## Insoluble extracellular matrix proteome of vehicle-treated mouse KPC pancreatic tumours (1 to 173 of 346)

KPC pancreatic tumours from vehicle-treated mice, the controls in a doramapimod study, were fractionated in sequence. Salt–detergent and guanidine extractions came first. The remaining residue was solubilised with hydroxylamine to release the cross-linked, insoluble extracellular matrix described here.

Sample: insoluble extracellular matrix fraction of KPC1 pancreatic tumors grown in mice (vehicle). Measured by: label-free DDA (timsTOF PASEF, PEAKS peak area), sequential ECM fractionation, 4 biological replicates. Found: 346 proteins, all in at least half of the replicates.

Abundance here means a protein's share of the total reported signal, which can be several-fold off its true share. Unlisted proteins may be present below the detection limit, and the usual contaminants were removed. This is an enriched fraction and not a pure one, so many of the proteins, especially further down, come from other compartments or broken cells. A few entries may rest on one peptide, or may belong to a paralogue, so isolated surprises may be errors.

Col1a1 (Collagen alpha-1(I) chain): 510000 ppm, annotated in: secreted and extracellular space; Col1a2 (Collagen alpha-2(I) chain): 210000 ppm, annotated in: secreted and extracellular space; Col3a1 (Collagen alpha-1(III) chain): 210000 ppm, annotated in: secreted and extracellular space; Fn1 (Fibronectin): 10000 ppm, annotated in: secreted and extracellular space; Col5a2 (Collagen alpha-2(V) chain): 4700 ppm, annotated in: secreted and extracellular space; Vim (Vimentin): 4600 ppm, annotated in: cytoplasm and cytoskeleton; Col5a1 (Collagen alpha-1(V) chain): 3400 ppm, annotated in: secreted and extracellular space; Krt8 (Keratin, type II cytoskeletal 8): 3100 ppm, annotated in: cytoplasm and nucleus; Krt18 (Keratin, type I cytoskeletal 18): 2200 ppm, annotated in: nucleus and cytoplasm; Fgg (Fibrinogen gamma chain): 1900 ppm, annotated in: secreted; Tnc (Tenascin): 1800 ppm, annotated in: secreted and extracellular space; Col4a1 (Collagen alpha-1(IV) chain): 1600 ppm, annotated in: secreted and extracellular space; Col12a1 (Collagen alpha-1(XII) chain): 1500 ppm, annotated in: secreted and extracellular space; Plec (Plectin): 1400 ppm, annotated in: cytoplasm and cytoskeleton; Fgb (Fibrinogen beta chain): 1400 ppm, annotated in: secreted; Lmna (Prelamin-A/C): 1400 ppm, annotated in: nucleus and nucleoplasm; Myh9 (Myosin-9): 1300 ppm, annotated in: cytoplasm and cytoskeleton; Krt7 (Keratin, type II cytoskeletal 7): 1100 ppm.
Fga (Fibrinogen alpha chain): 1000 ppm, annotated in: secreted; Col4a2 (Collagen alpha-2(IV) chain): 960 ppm, annotated in: secreted and extracellular space; Hspg2 (Basement membrane-specific heparan sulfate proteoglycan core protein): 670 ppm, annotated in: secreted and extracellular space; Krt19 (Keratin, type I cytoskeletal 19): 640 ppm; Tgm2 (Protein-glutamine gamma-glutamyltransferase 2): 630 ppm, annotated in: cytoplasm and cytosol; Clu (Clusterin): 570 ppm, annotated in: secreted and nucleus; Flna (Filamin-A): 550 ppm, annotated in: cytoplasm and cell cortex; Ssr1 (Translocon-associated protein subunit alpha): 520 ppm, annotated in: endoplasmic reticulum; Fbn1 (Fibrillin-1): 500 ppm, annotated in: secreted and extracellular space; H4c1 (Histone H4): 380 ppm, annotated in: nucleus and chromosome; Gapdh (Glyceraldehyde-3-phosphate dehydrogenase): 360 ppm, annotated in: cytoplasm and cytosol; Hbb-b1 (Hemoglobin subunit beta-1): 310 ppm; Col13a1 (Collagen alpha-1(XIII) chain): 300 ppm, annotated in: cell membrane and postsynaptic cell membrane; Flnb (Filamin-B): 280 ppm, annotated in: cytoplasm and cell cortex; Col6a1 (Collagen alpha-1(VI) chain): 260 ppm, annotated in: secreted and extracellular space; Serpinh1 (Serpin H1): 260 ppm, annotated in: endoplasmic reticulum; Hnrnpa3 (Heterogeneous nuclear ribonucleoprotein A3): 260 ppm, annotated in: nucleus; Col6a2 (Collagen alpha-2(VI) chain): 260 ppm, annotated in: secreted and extracellular space.
Krt20 (Keratin, type I cytoskeletal 20): 240 ppm; Postn (Periostin): 230 ppm, annotated in: Golgi and secreted; Fbln2 (Fibulin-2): 230 ppm, annotated in: secreted and extracellular space; Myl6 (Myosin light polypeptide 6): 220 ppm; Bgn (Biglycan): 200 ppm, annotated in: secreted and extracellular space; Eef1a1 (Elongation factor 1-alpha 1): 190 ppm, annotated in: cytoplasm and nucleus; Lamc1 (Laminin subunit gamma-1): 190 ppm, annotated in: secreted and extracellular space; Lgals1 (Galectin-1): 160 ppm, annotated in: secreted and extracellular space; Hspa8 (Heat shock cognate 71 kDa protein): 160 ppm, annotated in: cytoplasm and melanosome; Lmnb1 (Lamin-B1): 160 ppm, annotated in: nucleus; Hspa5 (Endoplasmic reticulum chaperone BiP): 160 ppm, annotated in: endoplasmic reticulum and melanosome; Rpl4 (Large ribosomal subunit protein uL4): 150 ppm, annotated in: cytoplasm; Des (Desmin): 150 ppm, annotated in: cytoplasm and myofibril; Hnrnpf (Heterogeneous nuclear ribonucleoprotein F): 140 ppm, annotated in: nucleus and nucleoplasm; Tubb5 (Tubulin beta-5 chain): 130 ppm, annotated in: cytoplasm and cytoskeleton; Rpl13 (Large ribosomal subunit protein eL13): 120 ppm, annotated in: cytoplasm; Lum (Lumican): 120 ppm, annotated in: secreted and extracellular space; Tgfbi (Transforming growth factor-beta-induced protein ig-h3): 120 ppm, annotated in: secreted and extracellular space.
Ckap4 (Cytoskeleton-associated protein 4): 110 ppm, annotated in: endoplasmic reticulum and cell membrane; Col18a1 (Collagen alpha-1(XVIII) chain): 110 ppm, annotated in: secreted and extracellular space; Vdac2 (Non-selective voltage-gated ion channel VDAC2): 110 ppm, annotated in: mitochondrion and membrane; Col4a4 (Collagen alpha-4(IV) chain): 110 ppm, annotated in: secreted and extracellular space; Hnrnpk (Heterogeneous nuclear ribonucleoprotein K): 110 ppm, annotated in: cytoplasm and nucleus; H2bc3 (Histone H2B type 1-B): 110 ppm, annotated in: nucleus and chromosome; Vdac1 (Non-selective voltage-gated ion channel VDAC1): 110 ppm, annotated in: mitochondrion and cell membrane; Hnrnpa2b1 (Heterogeneous nuclear ribonucleoproteins A2/B1): 110 ppm, annotated in: nucleus and nucleoplasm; Rpl7a (Large ribosomal subunit protein eL8): 100 ppm, annotated in: cytoplasm; Rpl27a (Large ribosomal subunit protein uL15): 94 ppm, annotated in: cytoplasm; Rps8 (Small ribosomal subunit protein eS8): 93 ppm, annotated in: cytoplasm and membrane; Nid1 (Nidogen-1): 92 ppm, annotated in: secreted and extracellular space; Znf629 (Zinc finger protein 629): 91 ppm, annotated in: nucleus; Atp5f1a (ATP synthase F(1) complex subunit alpha, mitochondrial): 91 ppm, annotated in: mitochondrion and cell membrane; Rpl21 (Large ribosomal subunit protein eL21): 87 ppm, annotated in: cytoplasm and cytosol; Pabpc1 (Polyadenylate-binding protein 1): 82 ppm, annotated in: cytoplasm and stress granule; Rpl3 (Large ribosomal subunit protein uL3): 82 ppm, annotated in: nucleus and nucleolus; Rpl6 (Large ribosomal subunit protein eL6): 81 ppm, annotated in: cytoplasm and cytosol.
Tln1 (Talin-1): 78 ppm, annotated in: cell projection and ruffle membrane; Myl12b (Myosin regulatory light chain 12B): 77 ppm; Hnrnpu (Heterogeneous nuclear ribonucleoprotein U): 75 ppm, annotated in: nucleus and chromosome; Rpl24 (Large ribosomal subunit protein eL24): 71 ppm, annotated in: cytoplasm; Sfpq (Splicing factor, proline- and glutamine-rich): 66 ppm, annotated in: nucleus and cytoplasm; Cox5b (Cytochrome c oxidase subunit 5B, mitochondrial): 66 ppm, annotated in: mitochondrion; Cox5a (Cytochrome c oxidase subunit 5A, mitochondrial): 62 ppm, annotated in: mitochondrion; Cfl1 (Cofilin-1): 61 ppm, annotated in: nucleus and cytoplasm; Rps3 (Small ribosomal subunit protein uS3): 59 ppm, annotated in: cytoplasm and nucleus; Rpn1 (Dolichyl-diphosphooligosaccharide--protein glycosyltransferase subunit 1): 59 ppm, annotated in: endoplasmic reticulum; S100a11 (Protein S100-A11): 57 ppm, annotated in: cytoplasm and nucleus; Canx (Calnexin): 57 ppm, annotated in: endoplasmic reticulum and mitochondrion; Rps6 (Small ribosomal subunit protein eS6): 55 ppm, annotated in: cytoplasm and nucleus; Vtn (Vitronectin): 53 ppm, annotated in: secreted and extracellular space; Rps11 (Small ribosomal subunit protein uS17): 51 ppm, annotated in: cytoplasm and nucleus; Rpl18 (Large ribosomal subunit protein eL18): 51 ppm, annotated in: cytoplasm and cytosol; Nono (Non-POU domain-containing octamer-binding protein): 51 ppm, annotated in: nucleus and nucleolus; Emilin1 (EMILIN-1): 50 ppm, annotated in: secreted and extracellular space.
Hspa9 (Stress-70 protein, mitochondrial): 50 ppm, annotated in: mitochondrion and nucleus; Anxa1 (Annexin A1): 49 ppm, annotated in: nucleus and cytoplasm; Rpl14 (Large ribosomal subunit protein eL14): 48 ppm, annotated in: cytoplasm; Hnrnpm (Heterogeneous nuclear ribonucleoprotein M): 48 ppm, annotated in: nucleus; Lgals3 (Galectin-3): 46 ppm, annotated in: cytoplasm and nucleus; Col11a1 (Collagen alpha-1(XI) chain): 45 ppm, annotated in: secreted and extracellular space; Rps16 (Small ribosomal subunit protein uS9): 45 ppm, annotated in: cytoplasm and nucleus; Tubb4b (Tubulin beta-4B chain): 44 ppm, annotated in: cytoplasm and cytoskeleton; Lamb1 (Laminin subunit beta-1): 44 ppm, annotated in: secreted and extracellular space; Rpl15 (Large ribosomal subunit protein eL15): 44 ppm, annotated in: cytoplasm; Immt (MICOS complex subunit Mic60): 44 ppm, annotated in: mitochondrion; Rpl17 (Large ribosomal subunit protein uL22): 43 ppm, annotated in: cytoplasm; Ecm1 (Extracellular matrix protein 1): 43 ppm, annotated in: secreted and extracellular space; Lama5 (Laminin subunit alpha-5): 41 ppm, annotated in: secreted and extracellular space; Arid3c (AT-rich interactive domain-containing protein 3C): 40 ppm, annotated in: nucleus; Rfx5 (DNA-binding protein Rfx5): 39 ppm, annotated in: nucleus; Rpl34 (Large ribosomal subunit protein eL34): 39 ppm, annotated in: cytoplasm and cytosol; Rpl8 (Large ribosomal subunit protein uL2): 38 ppm, annotated in: cytoplasm.
Matr3 (Matrin-3): 38 ppm, annotated in: nucleus; Uqcrh (Cytochrome b-c1 complex subunit 6, mitochondrial): 38 ppm, annotated in: mitochondrion; Nedd4 (E3 ubiquitin-protein ligase NEDD4): 37 ppm, annotated in: cytoplasm and nucleus; Vcp (Transitional endoplasmic reticulum ATPase): 36 ppm, annotated in: cytoplasm and cytosol; Srsf3 (Serine/arginine-rich splicing factor 3): 36 ppm, annotated in: nucleus and cytoplasm; Atp5me (ATP synthase F(0) complex subunit e, mitochondrial): 34 ppm, annotated in: mitochondrion; Fus (RNA-binding protein FUS): 33 ppm, annotated in: nucleus; Ltbp1 (Latent-transforming growth factor beta-binding protein 1): 33 ppm, annotated in: secreted and extracellular space; Rps2 (Small ribosomal subunit protein uS5): 33 ppm, annotated in: cytoplasm and nucleus; Phb1 (Prohibitin 1): 32 ppm, annotated in: mitochondrion and nucleus; Pcbp1 (Poly(rC)-binding protein 1): 32 ppm, annotated in: nucleus and cytoplasm; Hnrnpa1 (Heterogeneous nuclear ribonucleoprotein A1): 32 ppm, annotated in: nucleus and cytoplasm; Npm1 (Nucleophosmin): 31 ppm, annotated in: nucleus and nucleolus; Prdx1 (Peroxiredoxin-1): 30 ppm, annotated in: cytoplasm; Srsf1 (Serine/arginine-rich splicing factor 1): 30 ppm, annotated in: cytoplasm and nucleus; Eppk1 (Epiplakin): 28 ppm, annotated in: cytoplasm and cytoskeleton; Snrpd3 (Small nuclear ribonucleoprotein Sm D3): 27 ppm, annotated in: cytoplasm and cytosol; Rpl18a (Large ribosomal subunit protein eL20): 25 ppm, annotated in: cytoplasm.
Rps9 (Small ribosomal subunit protein uS4): 25 ppm, annotated in: cytoplasm and nucleus; Mtap (S-methyl-5'-thioadenosine phosphorylase): 24 ppm, annotated in: cytoplasm and nucleus; Phb2 (Prohibitin-2): 24 ppm, annotated in: mitochondrion and cytoplasm; Ltbp4 (Latent-transforming growth factor beta-binding protein 4): 24 ppm, annotated in: secreted and extracellular space; Rbmxl1 (RNA binding motif protein, X-linked-like-1): 23 ppm, annotated in: nucleus; Col16a1 (Collagen alpha-1(XVI) chain): 23 ppm, annotated in: secreted and extracellular space; Hnrnpul2 (Heterogeneous nuclear ribonucleoprotein U-like protein 2): 23 ppm, annotated in: nucleus; Col4a3 (Collagen alpha-3(IV) chain): 23 ppm, annotated in: secreted and extracellular space; Rpl7 (Large ribosomal subunit protein uL30): 23 ppm, annotated in: cytoplasm; Srsf7 (Serine/arginine-rich splicing factor 7): 22 ppm, annotated in: nucleus and cytoplasm; Mfap5 (Microfibrillar-associated protein 5): 22 ppm, annotated in: secreted and extracellular space; Lman1 (Protein ERGIC-53): 22 ppm, annotated in: endoplasmic reticulum and Golgi; Rpl32 (Large ribosomal subunit protein eL32): 22 ppm, annotated in: cytoplasm; Dsp (Desmoplakin): 22 ppm, annotated in: cell junction and desmosome; Col24a1 (Collagen alpha-1(XXIV) chain): 20 ppm, annotated in: secreted and extracellular space; Tinagl1 (Tubulointerstitial nephritis antigen-like): 20 ppm, annotated in: secreted; Rps27a (Ubiquitin-ribosomal protein eS31 fusion protein): 19 ppm, annotated in: cytoplasm and nucleus; Atp5pd (ATP synthase peripheral stalk subunit d, mitochondrial): 19 ppm, annotated in: mitochondrion.
Rps4x (Small ribosomal subunit protein eS4): 19 ppm, annotated in: cytoplasm and nucleus; Ddx3x (ATP-dependent RNA helicase DDX3X): 18 ppm, annotated in: cell membrane and nucleus; Rpl28 (Large ribosomal subunit protein eL28): 18 ppm, annotated in: cytoplasm; Hnrnpc (Heterogeneous nuclear ribonucleoproteins C1/C2): 18 ppm, annotated in: nucleus; Arg1 (Arginase-1): 17 ppm, annotated in: cytoplasm and cytoplasmic granule; Lamb2 (Laminin subunit beta-2): 17 ppm, annotated in: secreted and extracellular space; Trim28 (Transcription intermediary factor 1-beta): 17 ppm, annotated in: nucleus; Hspb1 (Heat shock protein beta-1): 17 ppm, annotated in: cytoplasm and nucleus; Tra2b (Transformer-2 protein homolog beta): 17 ppm, annotated in: nucleus; Hnrnpl (Heterogeneous nuclear ribonucleoprotein L): 16 ppm, annotated in: nucleus and nucleoplasm; Ddost (Dolichyl-diphosphooligosaccharide--protein glycosyltransferase 48 kDa subunit): 16 ppm, annotated in: endoplasmic reticulum; Txn (Thioredoxin): 15 ppm, annotated in: nucleus and cytoplasm; Uqcrc2 (Cytochrome b-c1 complex subunit 2, mitochondrial): 14 ppm, annotated in: mitochondrion; Rps24 (Small ribosomal subunit protein eS24): 14 ppm, annotated in: cytoplasm and nucleus; Hnrnpa0 (Heterogeneous nuclear ribonucleoprotein A0): 14 ppm, annotated in: nucleus; S100a9 (Protein S100-A9): 14 ppm, annotated in: secreted and cytoplasm; Dstn (Destrin): 14 ppm; Syncrip (Heterogeneous nuclear ribonucleoprotein Q): 14 ppm, annotated in: nucleus and nucleoplasm.
Tmed10 (Transmembrane emp24 domain-containing protein 10): 14 ppm, annotated in: endoplasmic reticulum and Golgi; Cnbp (CCHC-type zinc finger nucleic acid binding protein): 13 ppm, annotated in: nucleus and cytoplasm; Hnrnph2 (Heterogeneous nuclear ribonucleoprotein H2): 13 ppm, annotated in: nucleus and nucleoplasm; Lgals4 (Galectin-4): 13 ppm; Nid2 (Nidogen-2): 13 ppm, annotated in: secreted and extracellular space; Lama4 (Laminin subunit alpha-4): 13 ppm, annotated in: secreted and extracellular space; Pcbp2 (Poly(rC)-binding protein 2): 13 ppm, annotated in: nucleus and cytoplasm; Hnrnph1 (Heterogeneous nuclear ribonucleoprotein H): 13 ppm, annotated in: nucleus and nucleoplasm; Rps26 (Small ribosomal subunit protein eS26): 13 ppm, annotated in: cytoplasm and cytosol; Itih3 (Inter-alpha-trypsin inhibitor heavy chain H3): 13 ppm, annotated in: secreted; Tuba4a (Tubulin alpha-4A chain): 13 ppm, annotated in: cytoplasm and cytoskeleton.

Collagen I and III chains account for most of the signal, followed by fibronectin and collagen V. Basement-membrane collagen IV, tenascin-C and fibrillin-1 are also present. Keratins 8, 18, 7 and 19 show that some carcinoma cytoskeleton persists into this fraction.